# Filament assembling protein, putative (PF3D7_0803200), Plasmodium falciparum

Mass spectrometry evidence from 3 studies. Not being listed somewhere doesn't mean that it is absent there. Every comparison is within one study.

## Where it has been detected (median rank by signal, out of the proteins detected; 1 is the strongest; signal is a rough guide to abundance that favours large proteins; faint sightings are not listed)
* gametocytes | no. 420 of 4300 (1 study)
* cultured cells | no. 1900 of 3800 (2 studies, 1500 to 2400)
* cultured cells (Plasmodium falciparum with Homo sapiens) | no. 1700 of 2500 (1 study)

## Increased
* GID2 knockout vs wild type [Plasmodium falciparum parasites in cultured human red blood cells, whole cell lysate]: 1.8-fold (n=5)